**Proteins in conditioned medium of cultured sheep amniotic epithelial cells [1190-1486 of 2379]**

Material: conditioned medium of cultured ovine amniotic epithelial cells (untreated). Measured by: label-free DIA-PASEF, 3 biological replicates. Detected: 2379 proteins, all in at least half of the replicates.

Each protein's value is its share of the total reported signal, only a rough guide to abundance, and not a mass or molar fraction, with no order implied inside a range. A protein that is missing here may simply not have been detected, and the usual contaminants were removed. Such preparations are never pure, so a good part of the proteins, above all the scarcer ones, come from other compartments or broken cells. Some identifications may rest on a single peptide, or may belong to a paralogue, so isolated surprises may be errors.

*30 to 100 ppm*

| symbol | name |
| --- | --- |
| A0A6P7E274 |  |
| ACACA | Acetyl-CoA carboxylase 1 |
| ADSS | Adenylosuccinate synthetase isozyme 2 |
| ARL3 | ADP-ribosylation factor-like protein 3 |
| ASIP | Agouti-signaling protein |
| B4GALT1 | Beta-1,4-galactosyltransferase |
| CAV1 | Caveolin-1 |
| CHD8 | Chromodomain-helicase-DNA-binding protein 8 |
| CIAPIN1 | Anamorsin |
| CRYAB | Alpha-crystallin B chain |
| CSRP2 | Cysteine and glycine-rich protein 2 |
| CSTB | Cystatin-B |
| CTNNB1 | Catenin (Cadherin-associated protein) beta 1 |
| CXCL8 | Interleukin-8 |
| DLG1 | Disks large homolog 1 |
| eIF2aK2 | Interferon-induced, double-stranded RNA-activated protein kinase |
| EIF3D | Eukaryotic translation initiation factor 3 subunit D |
| EIF3E | Eukaryotic translation initiation factor 3 subunit E |
| EIF3K | Eukaryotic translation initiation factor 3 subunit K |
| FTH1 | Ferritin heavy chain |
| GFPT1 | Glutamine--fructose-6-phosphate aminotransferase [isomerizing] 1 |
| INHBB | Inhibin beta B chain |
| ITGB4 | Integrin beta |
| JEQ12_000025 | Protein phosphatase 1 regulatory subunit 7 |
| JEQ12_000121 | RRM domain-containing protein |
| JEQ12_000199 | CTP synthase |
| JEQ12_000284 | Ubiquinol-cytochrome C reductase hinge domain-containing protein |
| JEQ12_000477 | Uncharacterized protein |
| JEQ12_000641 | AMP deaminase |
| JEQ12_000642 | Glutathione S-transferase |
| JEQ12_000715 | Immunoglobulin superfamily member 3 |
| JEQ12_000836 | Methanethiol oxidase |
| JEQ12_000904 | Protein S100 |
| JEQ12_000974 | Large ribosomal subunit protein eL33 |
| JEQ12_000994 | Nestin |
| JEQ12_001066 | Astrocytic phosphoprotein PEA-15 |
| JEQ12_001108 | Heat shock 70 kDa protein 6 |
| JEQ12_001161 | ATP synthase peripheral stalk subunit OSCP, mitochondrial |
| JEQ12_001406 | Syntaxin-binding protein 5-like |
| JEQ12_001447 | Transferrin receptor protein 1 |
| JEQ12_001538 | Uncharacterized protein |
| JEQ12_001539 | 26S proteasome non-ATPase regulatory subunit 2 |
| JEQ12_001586 | UBC core domain-containing protein |
| JEQ12_001701 | Eukaryotic translation initiation factor 2A |
| JEQ12_001859 | Cystathionine beta-synthase |
| JEQ12_001875 | ATP-dependent 6-phosphofructokinase |
| JEQ12_002001 | Protein SGT1 homolog |
| JEQ12_002050 | Calcium-binding protein 39-like |
| JEQ12_002056 | Importin subunit alpha |
| JEQ12_002271 | DnaJ homolog subfamily C member 3 |
| JEQ12_002278 | Ras-related protein Rap-2 |
| JEQ12_002401 | Large ribosomal subunit protein eL38 |
| JEQ12_002441 | Growth factor receptor-bound protein 2 |
| JEQ12_002518 | Eukaryotic initiation factor 4A-III |
| JEQ12_002520 | N-sulphoglucosamine sulphohydrolase |
| JEQ12_002545 | Hepatocyte growth factor-regulated tyrosine kinase substrate |
| JEQ12_002563 | L-xylulose reductase |
| JEQ12_002565 | COP9 signalosome complex subunit 1 |
| JEQ12_002588 | Meteorin-like protein |
| JEQ12_002590 | 26S proteasome non-ATPase regulatory subunit 12 |
| JEQ12_002655 | Glycylpeptide N-tetradecanoyltransferase |
| JEQ12_002734 | Alpha-N-acetylglucosaminidase |
| JEQ12_002851 | Large ribosomal subunit protein uL14 |
| JEQ12_002960 | Myosin phosphatase Rho-interacting protein |
| JEQ12_003063 | Polyunsaturated fatty acid lipoxygenase ALOX15 |
| JEQ12_003165 | Thioredoxin domain-containing protein 17 |
| JEQ12_003206 | Replication protein A subunit |
| JEQ12_003218 | Uncharacterized protein |
| JEQ12_003234 | Active breakpoint cluster region-related protein |
| JEQ12_003336 | TATA-binding protein-associated factor 2N |
| JEQ12_003394 | Protein kinase domain-containing protein |
| JEQ12_003547 | RNA-binding protein RO60 |
| JEQ12_003562 | Transforming growth factor beta |
| JEQ12_003860 | EF-hand domain-containing protein |
| JEQ12_004035 | Plakophilin-1 |
| JEQ12_004132 | Uncharacterized protein |
| JEQ12_004252 | Protein transport protein SEC23 |
| JEQ12_004318 | ATP-dependent 6-phosphofructokinase |
| JEQ12_004333 | DNA sliding clamp PCNA |
| JEQ12_004382 | protein-glutamine gamma-glutamyltransferase |
| JEQ12_004474 | Ras-related protein Rab-22A |
| JEQ12_004493 | NSFL1 cofactor p47 |
| JEQ12_004611 | Uncharacterized protein |
| JEQ12_004699 | Carboxypeptidase |
| JEQ12_004788 | Golgi apparatus protein 1 |
| JEQ12_005017 | Adhesion G protein-coupled receptor G3 |
| JEQ12_005123 | Cytochrome b5 |
| JEQ12_005174 | Uncharacterized protein |
| JEQ12_005306 | dual-specificity kinase |
| JEQ12_005314 | 5'-3' exonuclease PLD3 |
| JEQ12_005372 | Small ribosomal subunit protein eS19 |
| JEQ12_005405 | Ig-like domain-containing protein |
| JEQ12_005530 | Glycogen [starch] synthase |
| JEQ12_005626 | Electron transfer flavoprotein subunit beta |
| JEQ12_005915 | Acetyltransferase component of pyruvate dehydrogenase complex |
| JEQ12_005979 | Probable ATP-dependent RNA helicase DDX6 |
| JEQ12_006012 | Out at first protein homolog |
| JEQ12_006069 | Calponin-homology (CH) domain-containing protein |
| JEQ12_006075 | Eukaryotic translation initiation factor 4 gamma 2 |
| JEQ12_006391 | Acyltransferase |
| JEQ12_006447 | Uncharacterized protein |
| JEQ12_006505 | Rho GTPase-activating protein 1 |
| JEQ12_006634 | Tankyrase 1-binding protein C-terminal domain-containing protein |
| JEQ12_006730 | Nucleophosmin |
| JEQ12_006808 | E3 ubiquitin-protein ligase TRIM23 |
| JEQ12_006861 | Tubulin/FtsZ 2-layer sandwich domain-containing protein |
| JEQ12_006869 | Integrin alpha-2 |
| JEQ12_007035 | Succinate dehydrogenase [ubiquinone] flavoprotein subunit, mitochondrial |
| JEQ12_007058 | Eukaryotic translation initiation factor 2 subunit 2 |
| JEQ12_007116 | Histone-lysine N-methyltransferase SETD7 |
| JEQ12_007170 | Golgi-associated kinase 1B |
| JEQ12_007271 | 26S proteasome non-ATPase regulatory subunit 9 |
| JEQ12_007289 | GPN-loop GTPase 3 |
| JEQ12_007291 | Vacuolar protein sorting-associated protein 29 |
| JEQ12_007344 | 60S ribosomal protein L6 |
| JEQ12_007353 | aldehyde dehydrogenase (NAD(+)) |
| JEQ12_007373 | Malectin |
| JEQ12_007548 | Mitogen-activated protein kinase |
| JEQ12_007561 | Crk-like protein |
| JEQ12_007726 | Isocitrate dehydrogenase [NADP] |
| JEQ12_008054 | Tryptophan--tRNA ligase, cytoplasmic |
| JEQ12_008109 | PDZ domain-containing protein |
| JEQ12_008163 | Dynein light intermediate chain |
| JEQ12_008185 | Uncharacterized protein |
| JEQ12_008389 | Inter-alpha-trypsin inhibitor heavy chain H1 |
| JEQ12_008407 | ADF-H domain-containing protein |
| JEQ12_008416 | Putative protein-lysine deacylase ABHD14B |
| JEQ12_008642 | 10-formyltetrahydrofolate dehydrogenase |
| JEQ12_008667 | Small ribosomal subunit protein eS7 |
| JEQ12_008676 | 26S proteasome non-ATPase regulatory subunit 5 |
| JEQ12_008932 | Neurofilament medium polypeptide |
| JEQ12_009377 | Palladin |
| JEQ12_009389 | Gamma-tubulin complex component 5 |
| JEQ12_009475 | peptidylprolyl isomerase |
| JEQ12_009711 | Unconventional myosin-Ib |
| JEQ12_009894 | Phenylalanine--tRNA ligase beta subunit |
| JEQ12_009991 | KH domain-containing, RNA-binding, signal transduction-associated protein 1 |
| JEQ12_009997 | SMB domain-containing protein |
| JEQ12_010052 | Nuclear migration protein nudC |
| JEQ12_010193 | Succinate dehydrogenase [ubiquinone] iron-sulfur subunit, mitochondrial |
| JEQ12_010274 | Small ribosomal subunit protein eS10 |
| JEQ12_010379 | Kinesin light chain |
| JEQ12_010483 | Complement C2 |
| JEQ12_010488 | Uncharacterized protein |
| JEQ12_010555 | ATP-binding cassette sub-family F member 1 |
| JEQ12_010861 | DUF1907 domain-containing protein |
| JEQ12_010899 | Serine protease 23 |
| JEQ12_010922 | Lysosomal Pro-X carboxypeptidase |
| JEQ12_010938 | Methylosome subunit pICln |
| JEQ12_011087 | Pre-mRNA-processing factor 19 |
| JEQ12_011138 | Galactosylgalactosylxylosylprotein 3-beta-glucuronosyltransferase |
| JEQ12_011187 | peptidylprolyl isomerase |
| JEQ12_011259 | Dr1-associated corepressor |
| JEQ12_011287 | Cathepsin F |
| JEQ12_011315 | peptidylprolyl isomerase |
| JEQ12_011364 | Nucleosome assembly protein 1-like 4 |
| JEQ12_011400 | AP-2 complex subunit alpha |
| JEQ12_011739 | Ornithine aminotransferase, mitochondrial |
| JEQ12_011945 | Ubiquitin carboxyl-terminal hydrolase |
| JEQ12_011976 | NADH dehydrogenase [ubiquinone] flavoprotein 2, mitochondrial |
| JEQ12_012211 | Insulin-like growth factor-binding protein complex acid labile subunit |
| JEQ12_012250 | tryptase |
| JEQ12_012324 | Uncharacterized protein |
| JEQ12_012574 | Argininosuccinate lyase |
| JEQ12_012596 | Eukaryotic translation initiation factor 4H |
| JEQ12_012658 | Ephrin type-B receptor 4 |
| JEQ12_012822 | DUF4706 domain-containing protein |
| JEQ12_012920 | RRM domain-containing protein |
| JEQ12_012980 | Uncharacterized protein |
| JEQ12_013153 | ADP/ATP translocase |
| JEQ12_013255 | Hypoxanthine phosphoribosyltransferase |
| JEQ12_013438 | Lipocalin/cytosolic fatty-acid binding domain-containing protein |
| JEQ12_013550 | Golgin subfamily A member 1 |
| JEQ12_013713 | small monomeric GTPase |
| JEQ12_013715 | Trifunctional enzyme subunit alpha, mitochondrial |
| JEQ12_013736 | Multifunctional protein CAD |
| JEQ12_013746 | Nuclear receptor-binding protein |
| JEQ12_013800 | Glutathione reductase |
| JEQ12_013831 | Exportin-1 |
| JEQ12_013876 | MICOS complex subunit MIC60 |
| JEQ12_013919 | LIM and senescent cell antigen-like-containing domain protein |
| JEQ12_013986 | Epithelial cell adhesion molecule |
| JEQ12_014027 | SAP domain-containing ribonucleoprotein |
| JEQ12_014113 | Dynactin subunit 1 |
| JEQ12_014273 | Polypeptide N-acetylgalactosaminyltransferase |
| JEQ12_014284 | Early endosome antigen 1 |
| JEQ12_014356 | IF rod domain-containing protein |
| JEQ12_014389 | Small ribosomal subunit protein uS12 |
| JEQ12_014610 | Extended synaptotagmin-1 |
| JEQ12_014821 | Plakophilin-2 |
| JEQ12_014833 | Uncharacterized protein |
| JEQ12_014919 | Phospholipase B-like |
| JEQ12_014947 | Tyrosine-protein kinase STYK1 |
| JEQ12_014978 | Uncharacterized protein |
| JEQ12_015002 | Calsyntenin-3 |
| JEQ12_015006 | Complement C1r subcomponent |
| JEQ12_015007 | Complement C1s subcomponent |
| JEQ12_015033 | Glyceraldehyde-3-phosphate dehydrogenase |
| JEQ12_015041 | Tumor necrosis factor receptor superfamily member 1A |
| JEQ12_015119 | PH domain-containing protein |
| JEQ12_015165 | Adenylosuccinate lyase |
| JEQ12_015488 | Dihydrolipoyl dehydrogenase |
| JEQ12_015505 | F-actin-capping protein subunit alpha |
| JEQ12_015639 | Synaptobrevin homolog YKT6 |
| JEQ12_015670 | ILEI/PANDER domain-containing protein |
| JEQ12_015987 | glutamine--fructose-6-phosphate transaminase (isomerizing) |
| JEQ12_016047 | Coatomer subunit epsilon |
| JEQ12_016055 | Cytokine receptor-like factor 1 |
| JEQ12_016089 | procollagen galactosyltransferase |
| JEQ12_016214 | Uncharacterized protein |
| JEQ12_016218 | Spliceosome RNA helicase DDX39B |
| JEQ12_016308 | Fibrinogen C-terminal domain-containing protein |
| JEQ12_016528 | AP-3 complex subunit delta-1 |
| JEQ12_016531 | Septin |
| JEQ12_016539 | PDZ and LIM domain protein 4 |
| JEQ12_016559 | Lamin-B1 |
| JEQ12_016562 | Alpha-aminoadipic semialdehyde dehydrogenase |
| JEQ12_016755 | ATP synthase F(1) complex subunit delta, mitochondrial |
| JEQ12_016923 | Leucine--tRNA ligase, cytoplasmic |
| JEQ12_016977 | Dynactin subunit 4 |
| JEQ12_016991 | Ras GTPase-activating protein-binding protein 1 |
| JEQ12_017052 | Methionine adenosyltransferase 2 subunit beta |
| JEQ12_017277 | Uncharacterized protein |
| JEQ12_017302 | Cytosol aminopeptidase |
| JEQ12_017395 | Uncharacterized protein |
| JEQ12_017431 | Bifunctional phosphoribosylaminoimidazole carboxylase/phosphoribosylaminoimidazole succinocarboxamide synthetase |
| JEQ12_017502 | Albumin domain-containing protein |
| JEQ12_017558 | Heterogeneous nuclear ribonucleoprotein D-like |
| JEQ12_017564 | COP9 signalosome complex subunit 4 |
| JEQ12_017818 | Dual specificity mitogen-activated protein kinase kinase 1 |
| JEQ12_017895 | Capping protein, Arp2/3 and myosin-I linker protein 3 |
| JEQ12_017915 | Proteasome subunit beta type-11 |
| JEQ12_017916 | Proteasome subunit beta |
| JEQ12_017918 | Protein arginine N-methyltransferase 5 |
| JEQ12_018067 | Gremlin-1 |
| JEQ12_018071 | Uncharacterized protein |
| JEQ12_018109 | Kunitz-type protease inhibitor 1 |
| JEQ12_018130 | Uncharacterized protein |
| JEQ12_018168 | Thioredoxin-related transmembrane protein 1 |
| JEQ12_018171 | RNA transcription, translation and transport factor protein |
| JEQ12_018251 | Tropomodulin-3 |
| JEQ12_018388 | Gephyrin |
| JEQ12_018510 | Activator of 90 kDa heat shock protein ATPase homolog 1 |
| JEQ12_018673 | Importin subunit alpha |
| JEQ12_018772 | E3 UFM1-protein ligase 1 |
| JEQ12_018823 | Receptor-type tyrosine-protein phosphatase kappa |
| JEQ12_018840 | Syntaxin-7 |
| JEQ12_018884 | Heme-binding protein 2 |
| JEQ12_018888 | Costars family protein ABRACL |
| JEQ12_018900 | Alpha-L-fucosidase |
| JEQ12_018907 | Utrophin |
| JEQ12_018988 | Cation-independent mannose-6-phosphate receptor |
| JEQ12_019199 | N-myc downstream-regulated gene 1 protein |
| JEQ12_019268 | DNA replication licensing factor MCM4 |
| JEQ12_019319 | Aspartyl/asparaginyl beta-hydroxylase |
| JEQ12_019380 | Elongin-C |
| JEQ12_019475 | Zinc finger protein 706 |
| JEQ12_019498 | Carboxypeptidase Q |
| JEQ12_019544 | Copine-3 |
| JEQ12_019714 | Histone-binding protein RBBP4-like N-terminal domain-containing protein |
| JEQ12_019736 | non-specific serine/threonine protein kinase |
| JEQ12_019751 | HotDog ACOT-type domain-containing protein |
| JEQ12_019875 | Renin receptor |
| JEQ12_019881 | RNA helicase |
| JEQ12_019946 | 3-hydroxyacyl-CoA dehydrogenase type-2 |
| JEQ12_020151 | POF1B helix-loop-helix domain-containing protein |
| JEQ12_020232 | Prefoldin subunit 3 |
| JEQ12_020270 | High mobility group protein B3 |
| LAP3 | Leucine aminopeptidase 3 |
| OLA1 | Obg-like ATPase 1 |
| PF4 | Platelet factor 4 |
| PYGB | Glycogen phosphorylase, brain form |
| RTCB | RNA-splicing ligase RtcB homolog |
| SNRPD3 | Small nuclear ribonucleoprotein Sm D3 |
| TIMP3 | Metalloproteinase inhibitor 3 |
| TYRP1 | Tyrosinase-related protein 1 |
| UBE2N | Ubiquitin-conjugating enzyme |
| UBQLN1 | Ubiquilin 1 |
| W5NSA6 |  |
| W5NU63 |  |
| W5NU84 |  |
| W5NUY7 |  |
| W5P3A9 |  |
| W5P3G5 |  |
| W5P5Z2 |  |
| W5PAQ4 |  |
| W5PDL1 |  |
| W5PGH4 |  |
| W5PK02 |  |
| W5PN85 |  |
| W5PPQ5 |  |
| W5Q3I7 |  |
| W5Q4Q3 |  |
| W5Q517 |  |
| W5Q6E7 |  |
| W5Q7B4 |  |
| W5QCP9 |  |